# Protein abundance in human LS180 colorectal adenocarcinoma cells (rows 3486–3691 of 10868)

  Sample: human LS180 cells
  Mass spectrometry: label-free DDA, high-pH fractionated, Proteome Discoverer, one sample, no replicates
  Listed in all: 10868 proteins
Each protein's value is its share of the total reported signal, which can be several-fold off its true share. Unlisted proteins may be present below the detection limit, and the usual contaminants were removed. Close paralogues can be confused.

rank	gene	amount (ppm)
3486	RPRD1B	35
3487	SLC25A15	35
3488	LRRC8A	35
3489	CEP192	35
3490	ADPGK	35
3491	TMEM209	35
3492	GMFB	35
3493	KAT8	35
3494	NSUN6	35
3495	UBAC2	35
3496	GLRX5	35
3497	NDUFA6	35
3498	TMED3	35
3499	LGMN	35
3500	PDSS2	35
3501	ZFP91	35
3502	RIOK3	35
3503	TMCO1	35
3504	ECE1	35
3505	CEP350	35
3506	STK38	35
3507	LRP6	35
3508	CHMP5	35
3509	APC	35
3510	VPS33A	35
3511	TRIM33	35
3512	HOOK2	35
3513	TAP1	35
3514	PEX11B	35
3515	LENG8	35
3516	SNTB1	35
3517	DMAP1	35
3518	PPP1R21	35
3519	SOX9	35
3520	EIF2B5	35
3521	RMDN1	35
3522	COQ6	35
3523	TAF6	35
3524	MISP3	34
3525	PLK1	34
3526	GNA11	34
3527	SYK	34
3528	GGA2	34
3529	ARHGAP8	34
3530	DMAC2	34
3531	NUDCD3	34
3532	HLTF	34
3533	H3-3A	34
3534	DYNLRB1	34
3535	OSTC	34
3536	PPP2CA	34
3537	FIBP	34
3538	HIRA	34
3539	STAG1	34
3540	CDC42EP1	34
3541	NBN	34
3542	OCLN	34
3543	SAP130	34
3544	DCTD	34
3545	ORC3	34
3546	WDR4	34
3547	LRCH1	34
3548	SLBP	34
3549	COQ8B	34
3550	ABCB10	34
3551	RASA1	34
3552	WTAP	34
3553	SLC38A2	34
3554	CDC16	34
3555	MED12	34
3556	BABAM2	34
3557	MTUS1	34
3558	RBBP5	34
3559	ATPAF2	34
3560	NDUFAF3	34
3561	CNOT7	34
3562	KBTBD11	34
3563	AKAP10	34
3564	FAM118B	34
3565	SIRT1	34
3566	CLP1	34
3567	ACYP1	34
3568	UBE2H	34
3569	TRMT11	34
3570	BRAT1	34
3571	DLGAP4	34
3572	RAPH1	33
3573	SLC2A1	33
3574	NDC80	33
3575	TMEM30A	33
3576	HMGN1	33
3577	TWNK	33
3578	DUSP12	33
3579	ITGA1	33
3580	EEF1A2	33
3581	WDR81	33
3582	PRKCD	33
3583	RPL26L1	33
3584	GLCE	33
3585	RHPN2	33
3586	ARHGEF5	33
3587	MYO7B	33
3588	ARHGEF11	33
3589	ZBED4	33
3590	EP300	33
3591	DCAF11	33
3592	SMTN	33
3593	AGO1	33
3594	HDHD2	33
3595	LAMC1	33
3596	HEATR3	33
3597	NDUFB8	33
3598	KIF1C	33
3599	ATP1B3	33
3600	NECAP2	33
3601	RHOF	33
3602	GNB1L	33
3603	ANO6	33
3604	MPG	33
3605	INTS12	33
3606	NSD1	33
3607	RPA3	33
3608	DERL1	33
3609	KDSR	33
3610	STAT2	33
3611	GNL3L	33
3612	ERCC5	33
3613	PLBD2	33
3614	CRYBG3	33
3615	AHR	33
3616	CXADR	33
3617	ASH1L	33
3618	KAT6A	33
3619	MARCKS	33
3620	ITCH	33
3621	ATG9A	33
3622	PI4K2A	33
3623	MRPL41	33
3624	CACTIN	33
3625	AP1M1	33
3626	BRI3BP	33
3627	PIK3AP1	33
3628	ARID5B	33
3629	VPS18	33
3630	SREK1	33
3631	RALGAPB	33
3632	TMX3	33
3633	DNAJC17	32
3634	SIGMAR1	32
3635	PSMG2	32
3636	BUD13	32
3637	CCNA2	32
3638	KLF5	32
3639	ABHD6	32
3640	SEC11A	32
3641	CALCOCO2	32
3642	POLB	32
3643	THG1L	32
3644	SCPEP1	32
3645	DYNLL2	32
3646	SLC33A1	32
3647	MKRN2	32
3648	SLC35A4	32
3649	FAM136A	32
3650	SNX8	32
3651	DHRS2	32
3652	TRAPPC9	32
3653	USP3	32
3654	EIF4E2	32
3655	CORO1A	32
3656	TRMT61A	32
3657	ENY2	32
3658	GCSH	32
3659	NDUFAF7	32
3660	STRN4	32
3661	CHAF1A	32
3662	SRP19	32
3663	ATP6V1G1	32
3664	EED	32
3665	TTC27	32
3666	CD55	32
3667	MED17	32
3668	GHDC	32
3669	APP	32
3670	IRF3	32
3671	DDRGK1	32
3672	MAOA	32
3673	TXNIP	32
3674	ARB2A	32
3675	C11orf98	32
3676	HELZ	32
3677	QNG1	32
3678	TBC1D13	32
3679	IFI16	32
3680	SNAP29	32
3681	TIMM9	32
3682	FUCA1	32
3683	SKIC2	32
3684	DUSP3	32
3685	LMAN2L	32
3686	WDR26	32
3687	POLR2D	32
3688	TAOK1	32
3689	RSBN1	32
3690	SACS	32
3691	ZNF384	32